## CEMIP2, Cell surface hyaluronidase CEMIP2, Homo sapiens (entries 1 to 289 of 579)

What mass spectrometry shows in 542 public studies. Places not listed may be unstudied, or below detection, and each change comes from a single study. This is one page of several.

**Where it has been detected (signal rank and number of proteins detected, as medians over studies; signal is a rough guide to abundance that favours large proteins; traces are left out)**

Hep3B2.1-7 cells  rank 480 of 6600 (1 study)
Huh7 cells (Homo sapiens with SARS coronavirus)  rank 480 of 6500 (1 study)
A549 cells (Homo sapiens with Simian adenovirus Y25 with Severe acute respiratory syndrome coronavirus 2)  rank 750 of 6400 (1 study)
NCI-H1568 cells  rank 830 of 7200 (1 study)
pleura  rank 760 of 5500 (1 study)
placenta barrier model  rank 870 of 7000 (1 study)
temporal lobe  rank 650 of 3800 (1 study)
Huh7 cells  rank 950 of 7300 (10 studies, middle half 830 to 1800)
Huh7 cells (Homo sapiens with MERS coronavirus)  rank 930 of 6900 (1 study)
hepatocyte-like cells  rank 660 of 3300 (1 study)
SNU-423 cells  rank 940 of 6600 (1 study)
lentoid bodies  rank 1100 of 8700 (1 study)
HCCLM3 cells  rank 940 of 5800 (1 study)
fibroblasts (Homo sapiens with Human betaherpesvirus 5)  rank 1000 of 6900 (1 study)
embryoid bodies  rank 1200 of 7200 (1 study)
enteroids  rank 1100 of 6300 (1 study)
NUGC-4 cells  rank 660 of 2300 (1 study)
RERF-LC-KJ cells  rank 790 of 3300 (1 study)
HFFF2 cells (Homo sapiens with Human betaherpesvirus 5)  rank 1100 of 6800 (1 study)
cancer-associated fibroblasts  rank 1100 of 6400 (1 study)
proximal tubular epithelial cells  rank 1100 of 6400 (1 study)
HFFF2 cells  rank 1200 of 6700 (1 study)
urinary bladder  rank 580 of 1600 (1 study)
SK-MEL-239 cells  rank 1000 of 4700 (1 study)
kidney tubular epithelial cells  rank 1500 of 9200 (1 study)
colon organoids  rank 1100 of 5400 (2 studies, 570 to 1700)
KM12L4a cells  rank 1200 of 5600 (1 study)
A375 cells  rank 1200 of 6100 (11 studies, middle half 950 to 1500)
iPSC-derived neural cells  rank 1500 of 8300 (1 study)
MD55A3 cells  rank 1400 of 7700 (1 study)
MRC-5 cells (Homo sapiens with Simian adenovirus Y25 with Severe acute respiratory syndrome coronavirus 2)  rank 1300 of 5900 (1 study)
dermal microvascular endothelial cells  rank 1300 of 6500 (1 study)
renal proximal tubular epithelial cells (Homo sapiens with BK polyomavirus)  rank 1500 of 7500 (1 study)
Huh7 cells (Homo sapiens with Severe acute respiratory syndrome coronavirus 2)  rank 1300 of 5900 (2 studies, 710 to 1900)
renal proximal tubular epithelial cells  rank 1500 of 7500 (1 study)
cancer cell lines  rank 1500 of 6600 (1 study)
urothelial cells  rank 1600 of 7500 (1 study)
MNT-1 cells  rank 1400 of 5800 (2 studies, 880 to 2000)
A549-hACE2 cells (Homo sapiens with Severe acute respiratory syndrome coronavirus 2)  rank 1500 of 6700 (1 study)
urothelial cells (Homo sapiens with BK polyomavirus)  rank 1600 of 7500 (1 study)
A549-hACE2 cells  rank 1600 of 6700 (1 study)
A549-ACE2 cells  rank 1500 of 6000 (2 studies, 740 to 2300)
A549-ACE2 cells (Homo sapiens with Severe acute respiratory syndrome coronavirus 2)  rank 1500 of 6000 (2 studies, 790 to 2300)
astrocytes (Homo sapiens with Human immunodeficiency virus 1 with Severe acute respiratory syndrome coronavirus 2)  rank 1500 of 5600 (1 study)
MRC-5 cells  rank 1500 of 5900 (1 study)
A549 cells (Homo sapiens with Influenza A virus)  rank 1700 of 7100 (4 studies, 670 to 3500)
LS180 cells  rank 2100 of 11000 (1 study)
A375R cells  rank 1500 of 5600 (1 study)
astrocytes (Homo sapiens with Severe acute respiratory syndrome coronavirus 2)  rank 1500 of 5600 (1 study)
bone marrow mesenchymal stem cells  rank 1500 of 5500 (2 studies)
1BR3-hTERT cells  rank 1800 of 7400 (1 study)
giant cell tumor of bone cells  rank 1800 of 7000 (1 study)
glioma stem cells  rank 1800 of 7000 (3 studies, 1200 to 1900)
iPSC-derived neuronal cells  rank 1800 of 7600 (1 study)
neural stem cells  rank 1900 of 8400 (2 studies, 1900 to 2000)
U251 cells  rank 1600 of 5400 (3 studies, 860 to 3200)
placental villi (Homo sapiens with Zika virus)  rank 1200 of 3200 (1 study)
dermal lymphatic endothelial cells  rank 1500 of 4600 (1 study)
intrahepatic cholangiocarcinoma cell lines  rank 1100 of 2700 (1 study)
hepatic progenitor cells  rank 1300 of 3400 (1 study)
AGS cells  rank 1600 of 5300 (3 studies, 1400 to 2600)
cholangiocytes  rank 1900 of 7500 (1 study)
mesangial cells  rank 1900 of 6800 (1 study)
OECM-1 cells  rank 1800 of 6700 (1 study)
A549 cells (Homo sapiens with Severe acute respiratory syndrome coronavirus 2)  rank 1700 of 6000 (2 studies, 1600 to 1900)
HT-1080 cells  rank 2100 of 8500 (2 studies, 1500 to 2700)
BT12 cells  rank 1100 of 2400 (1 study)
ARPE-19 cells  rank 2100 of 8300 (1 study)
WM-266-4 cells  rank 1100 of 2500 (1 study)
293T cells  rank 2000 of 7600 (1 study)
liver sinusoidal endothelial cells  rank 1900 of 6800 (1 study)
293T cells (Homo sapiens with Severe acute respiratory syndrome coronavirus 2)  rank 2000 of 7600 (1 study)
D283 Med cells  rank 2300 of 9600 (1 study)
intestinal epithelial cell monolayers  rank 1700 of 5500 (1 study)
gastric cancer cell lines  rank 2000 of 7500 (1 study)
bladder cancer cell lines  rank 1600 of 4900 (1 study)
KM12 cells  rank 1700 of 5500 (2 studies, 1700 to 1800)
chorionic villi  rank 920 of 1500 (1 study)
N/TERT-1 keratinocytes  rank 2000 of 6900 (1 study)
pancreatic duct-like organoids  rank 1600 of 4200 (1 study)
lung microvascular endothelial cells  rank 1700 of 4600 (1 study)
K029A cells  rank 2000 of 6600 (1 study)
OE33 cells  rank 1800 of 5500 (1 study)
A549 cells (Homo sapiens with Influenza B virus)  rank 1800 of 5300 (1 study)
A2780 cells  rank 2000 of 6300 (2 studies, 1800 to 2200)
A549 cells  rank 2000 of 6500 (24 studies, middle half 1800 to 2500)
foreskin fibroblasts  rank 2100 of 7200 (1 study)
VL-17A cells  rank 2000 of 6100 (1 study)
Hs 578T cells  rank 1900 of 5800 (1 study)
placental villi  rank 1400 of 3200 (1 study)
Huh-7 Lunet cells  rank 1300 of 2700 (1 study)
A549 cells (Homo sapiens with Human adenovirus C serotype 5)  rank 1900 of 5600 (1 study)
osteoblasts  rank 2200 of 7100 (1 study)
glioblastoma stem cells  rank 1400 of 2900 (2 studies, 1100 to 1700)
iPSC-derived cardioids  rank 1800 of 4600 (1 study)
DU145 cells  rank 2100 of 6200 (2 studies, 1900 to 2200)
neural stem cell spheroids  rank 1400 of 2600 (1 study)
HMC3 cells  rank 2400 of 8100 (2 studies, 2000 to 2800)
luminal progenitor cells  rank 2000 of 5800 (1 study)
CD4+ T cells  rank 2400 of 7700 (2 studies, 1800 to 2900)
SW480 cells  rank 2300 of 7400 (6 studies, 1200 to 4200)
neural progenitor cells  rank 2300 of 7500 (2 studies, 1500 to 3200)
SU.86.86 cells  rank 2400 of 7900 (1 study)
TIG-3 cells  rank 2200 of 6700 (1 study)
LS1034 cells  rank 2400 of 7900 (1 study)
Calu-3 cells (Homo sapiens with Severe acute respiratory syndrome coronavirus 2)  rank 2400 of 7400 (4 studies, 1500 to 3400)
A549-ACE2 cells (Homo sapiens with Severe acute respiratory syndrome-related coronavirus)  rank 2100 of 5700 (1 study)
CHME3 cells  rank 1700 of 3800 (1 study)
MelJuSo cells  rank 2000 of 5000 (2 studies)
MKN45 cells  rank 1400 of 2400 (1 study)
HFE145 cells  rank 1400 of 2400 (1 study)
embryonic stem cells  rank 2500 of 8100 (4 studies, 1400 to 5000)
astrocytes  rank 1900 of 4800 (2 studies, 1300 to 2600)
HPAC cells  rank 2200 of 6100 (1 study)
valve interstitial cells  rank 2500 of 7600 (1 study)
HFFF-TERT fibroblasts (Homo sapiens with Human betaherpesvirus 5)  rank 2400 of 7000 (2 studies, 1900 to 2800)
HFF-1 cells (Homo sapiens with Human betaherpesvirus 5)  rank 2000 of 5100 (1 study)
jejunal enteroids  rank 2300 of 6700 (1 study)
podocytes  rank 1500 of 2900 (1 study)
intestinal organoid monolayers (Homo sapiens with microbial community)  rank 2300 of 6300 (1 study)
blood neutrophils  rank 1800 of 3800 (7 studies, 1100 to 2600)
RD cells (Homo sapiens with Enterovirus A71)  rank 1500 of 2600 (1 study)
colorectal adenoma  rank 2300 of 6300 (2 studies, 1100 to 3500)
HEL cells  rank 2200 of 5500 (1 study)
trophectoderm stem cells  rank 1600 of 3000 (1 study)
iPSC-derived astrocytes (Homo sapiens with JC polyomavirus)  rank 2600 of 7600 (1 study)
iPSC-derived astrocytes  rank 2400 of 6800 (4 studies, 2000 to 2700)
iPSC-derived macrophages  rank 2500 of 7200 (2 studies, 2100 to 2900)
kidney  rank 2400 of 6400 (1 study)
HT-29 cells  rank 2800 of 9100 (3 studies, 1000 to 3100)
KM12SM cells  rank 2400 of 6700 (1 study)
heart left ventricle  rank 1500 of 2500 (1 study)
KURAMOCHI cells  rank 2100 of 5100 (1 study)
BT-549 cells  rank 2600 of 7200 (2 studies, 1800 to 3400)
fibroblasts  rank 2600 of 7300 (3 studies, 800 to 3200)
iPSC-derived endothelial cells  rank 2500 of 6700 (1 study)
liver endothelial cells  rank 2800 of 8400 (1 study)
osteosarcoma cells  rank 2600 of 7100 (1 study)
SK-MEL-28 cells  rank 3200 of 11000 (1 study)
CD8+ CAR-T cells  rank 2500 of 6400 (1 study)
iPSC-derived midbrain progenitor cells  rank 2500 of 6700 (1 study)
skull bone marrow  rank 2000 of 4300 (1 study)
Calu-3 cells  rank 2700 of 7400 (2 studies, 1900 to 3400)
hTERT RPE-1 cells  rank 2700 of 7800 (2 studies, 2600 to 2800)
hepatic stellate cells  rank 2500 of 6400 (1 study)
A-498 cells  rank 2700 of 7400 (1 study)
cardiac endothelial cells  rank 2900 of 8400 (1 study)
lung adenocarcinoma cells  rank 2700 of 7100 (2 studies, 1500 to 3800)
induced hepatocytes  rank 2400 of 5900 (1 study)
NCI-H660 cells  rank 3100 of 9500 (1 study)
glioblastoma cells  rank 3000 of 8700 (2 studies, 1900 to 4000)
HepG2 cells  rank 2600 of 6400 (18 studies, middle half 2000 to 3000)
NIH:OVCAR-3 cells  rank 2200 of 4900 (1 study)
SK-MEL-2 cells  rank 2600 of 6600 (1 study)
mesenchymal stem cells  rank 2500 of 6300 (3 studies, 2000 to 4000)
SaOS-2 cells  rank 2700 of 7000 (1 study)
SW620 cells  rank 2600 of 6800 (3 studies, 1700 to 3500)
placenta  rank 1600 of 2500 (1 study)
colorectal tumor  rank 2900 of 8000 (2 studies, 2900 to 3000)
iPSC-derived retinal pigment epithelium  rank 2900 of 7600 (1 study)
bile duct  rank 2200 of 4600 (1 study)
stem cell-derived cerebral organoids  rank 2500 of 5600 (1 study)
SNU-387 cells  rank 2700 of 6300 (2 studies, 1400 to 3900)
U2OS cells  rank 2700 of 6700 (12 studies, middle half 1700 to 3400)
LS174T cells  rank 2600 of 6000 (1 study)
patient-derived tumoroids  rank 2700 of 6600 (1 study)
SF188 cells  rank 1800 of 2800 (1 study)
1321N1 cells  rank 3600 of 11000 (1 study)
iPSC-derived cardiac cells  rank 2800 of 6800 (1 study)
SK-OV-3 cells  rank 2400 of 4900 (1 study)
HFF-1 cells  rank 2400 of 4700 (4 studies, 1500 to 3600)
KM12C cells  rank 2800 of 6800 (1 study)
AC16 cells  rank 2800 of 6500 (2 studies)
MDA-MB-231-LM2 cells  rank 2600 of 5600 (1 study)
WM239A cells  rank 3000 of 7200 (1 study)
CD8+ T cells  rank 1900 of 2900 (1 study)
induced pluripotent stem cells  rank 3100 of 7700 (13 studies, middle half 2400 to 4000)
iPSC-derived neurons  rank 3000 of 7500 (4 studies, 350 to 3900)
HFFF-TERT fibroblasts (Homo sapiens with human cytomegalovirus)  rank 2700 of 5800 (1 study)
lung endothelial cells  rank 3300 of 8500 (1 study)
HUVEC  rank 2900 of 6500 (5 studies, 1900 to 4400)
vertebra bone marrow  rank 2600 of 5400 (1 study)
activated CD4+ T cells  rank 2100 of 3400 (1 study)
neutrophils  rank 2000 of 3100 (4 studies, 1100 to 2500)
brain microvascular endothelial cells  rank 2600 of 5300 (3 studies, 2500 to 3200)
Caco-2 cells (Homo sapiens with Severe acute respiratory syndrome coronavirus 2)  rank 3100 of 7400 (1 study)
TT cells  rank 3200 of 8100 (1 study)
trophoblast stem cells  rank 2600 of 5200 (2 studies, 2200 to 3000)
AML cells  rank 3000 of 6600 (1 study)
HFF-1 cells (Homo sapiens with Monkeypox virus)  rank 2000 of 3000 (1 study)
blood outgrowth endothelial cells  rank 3400 of 8300 (1 study)
colorectal cancer organoids  rank 3000 of 6300 (2 studies, 2700 to 3300)
DLD-1 cells  rank 3300 of 7800 (4 studies, 1200 to 3700)
retinal pigment epithelium  rank 3200 of 7100 (1 study)
pelvis bone marrow  rank 2800 of 5500 (1 study)
pancreatic islets  rank 2600 of 4700 (1 study)
pancreatic tumor  rank 3500 of 8200 (2 studies, 3300 to 3600)
prostate cancer organoids  rank 3200 of 7100 (1 study)
ovarian clear cell carcinoma cells  rank 3000 of 6100 (1 study)
endothelial colony forming cells  rank 3500 of 8300 (1 study)
GP2d cells  rank 3000 of 6200 (1 study)
lung  rank 3000 of 5800 (5 studies, 1700 to 4200)
liver  rank 2700 of 5000 (6 studies, 1400 to 3600)
RD cells  rank 3400 of 7700 (2 studies, 3100 to 3800)
kidney endothelial cells  rank 3600 of 8500 (1 study)
germinal vesicle oocytes  rank 3000 of 6000 (1 study)
T cells  rank 2700 of 4800 (4 studies, 2300 to 2800)
pancreas  rank 3100 of 6300 (2 studies, 2900 to 3300)
kidney cortex  rank 3100 of 6200 (1 study)
JHOC-5 cells  rank 3200 of 6900 (2 studies, 2200 to 4300)
HK-2 cells (Homo sapiens with Severe acute respiratory syndrome coronavirus 2)  rank 2600 of 4300 (1 study)
MDA-MB-231 cells  rank 3200 of 6600 (11 studies, middle half 2400 to 3800)
PSN1 cells  rank 3700 of 8900 (1 study)
fibroblasts (Homo sapiens with Murine respirovirus)  rank 3400 of 7300 (1 study)
keratinocytes  rank 2500 of 4000 (3 studies, 1900 to 2700)
SUM159PT cells  rank 3000 of 5600 (1 study)
low-grade serous ovarian cancer cells  rank 2300 of 3400 (1 study)
cerebral organoids  rank 3500 of 7500 (3 studies, 2400 to 5100)
low-grade serous ovarian carcinoma cell lines  rank 3000 of 5500 (1 study)
HLE-B3 cells  rank 2700 of 4600 (1 study)
pericytes (Homo sapiens with Severe acute respiratory syndrome coronavirus 2)  rank 3300 of 6500 (1 study)
induced neurons  rank 3300 of 6700 (4 studies, 1600 to 3700)
CA1 region of hippocampus  rank 3000 of 5300 (1 study)
dermal fibroblasts  rank 3200 of 6200 (4 studies, 2600 to 5000)
C3A cells  rank 2400 of 3400 (1 study)
Caco-2 cells  rank 3400 of 7100 (2 studies, 3100 to 3800)
skull  rank 2600 of 4200 (2 studies, 1800 to 3500)
NCI-H2030 cells  rank 3100 of 5600 (2 studies, 2400 to 3800)
iPSC-derived cardiomyocytes  rank 3300 of 6500 (3 studies, 2500 to 3600)
HaCaT cells (Homo sapiens with Human alphaherpesvirus 1)  rank 3100 of 5800 (1 study)
hippocampus  rank 3000 of 5300 (1 study)
HCT-15 cells  rank 3200 of 5900 (2 studies, 2000 to 4300)
umbilical vein endothelial cells  rank 3200 of 5900 (3 studies, 1800 to 4200)
IMR-90 cells  rank 3600 of 7500 (1 study)
Capan-2 cells  rank 2900 of 4900 (1 study)
iPSC-derived myoblasts  rank 3100 of 5700 (1 study)
brain endothelial cells  rank 3900 of 8500 (1 study)
organotypic epidermis  rank 3400 of 6700 (1 study)
hCMEC/D3 cells  rank 3100 of 5500 (2 studies, 1900 to 4300)
HepAD38 cells  rank 2800 of 4400 (1 study)
pericytes (Homo sapiens with Human immunodeficiency virus 1 with Severe acute respiratory syndrome coronavirus 2)  rank 3400 of 6500 (1 study)
SW1463 cells  rank 3900 of 8600 (1 study)
K562 cells  rank 3600 of 7300 (3 studies, 2800 to 4000)
Flp-In T-REx 293 cells  rank 3800 of 8300 (1 study)
liver metastasis  rank 3500 of 7000 (1 study)
HaCaT cells  rank 3900 of 8400 (3 studies, 3300 to 4300)
aortic endothelial cells  rank 3300 of 6100 (2 studies, 2200 to 4400)
2-cell embryo  rank 3300 of 6100 (1 study)
MEG-01 cells  rank 3600 of 7300 (2 studies, 3000 to 4300)
KYSE-270 cells  rank 3900 of 8300 (1 study)
MCF7 cells  rank 3900 of 8200 (4 studies, 2700 to 6200)
AC16 cells (Homo sapiens with Severe acute respiratory syndrome coronavirus 2)  rank 2800 of 4400 (1 study)
temporal cortex  rank 3100 of 5300 (1 study)
colon  rank 3300 of 5800 (2 studies, 2500 to 4000)
peripheral blood mononuclear cells  rank 3300 of 6100 (2 studies, 2600 to 4100)
articular chondrocytes  rank 3700 of 7200 (1 study)
exocrine pancreas parenchyma  rank 3300 of 5900 (1 study)
IGROV1 cells  rank 3100 of 5200 (1 study)
HAP1 cells  rank 3700 of 7200 (7 studies, 1800 to 5700)
pancreatic stroma  rank 3200 of 5300 (1 study)
HCT116 cells  rank 3900 of 7800 (5 studies, 1800 to 5400)
AsPC-1 cells  rank 3600 of 6700 (1 study)
MDA-MB-468 cells  rank 3600 of 6700 (3 studies, 2700 to 4200)
HEK293 cells  rank 3800 of 7500 (11 studies, middle half 2500 to 4600)
UT-7 cells  rank 3400 of 5900 (1 study)
pericytes  rank 3600 of 6500 (1 study)
OVCAR-3 cells  rank 4100 of 8700 (2 studies, 4000 to 4200)
PC-3 cells  rank 4000 of 7900 (2 studies, 3400 to 4500)
cardiac organoids  rank 3200 of 5000 (2 studies, 1900 to 4500)
colon goblet cells  rank 3700 of 6800 (1 study)
JJN-3 cells  rank 4200 of 8400 (1 study)
BJ-5ta cells  rank 3600 of 6400 (1 study)
subcutaneous adipose tissue  rank 3200 of 4800 (2 studies, 2400 to 3900)
ERα-CALUX cells  rank 3200 of 4700 (1 study)
pelvis  rank 3400 of 5400 (1 study)
pluripotent stem cells  rank 3500 of 5600 (1 study)
transplanted colon organoids  rank 3200 of 4700 (1 study)
metastatic pancreatic ductal adenocarcinoma tumor  rank 3900 of 7000 (1 study)
vertebra  rank 3500 of 5700 (1 study)
iPSC-derived dopaminergic neurons  rank 4400 of 8800 (1 study)
liver spheroids  rank 3700 of 5900 (1 study)
coronary artery endothelial cells  rank 3300 of 4800 (1 study)
tumor  rank 3800 of 6200 (1 study)
brain organoids (Homo sapiens with Oropouche virus)  rank 3500 of 5200 (1 study)
EGI-1 cells  rank 3700 of 5800 (1 study)
ovarian tumor  rank 4100 of 7300 (3 studies, 3300 to 5300)
NCI-H1975 cells  rank 4300 of 7900 (1 study)
SKOV3-IP1 cells  rank 3800 of 6300 (1 study)
LPS141 cells  rank 4400 of 8200 (1 study)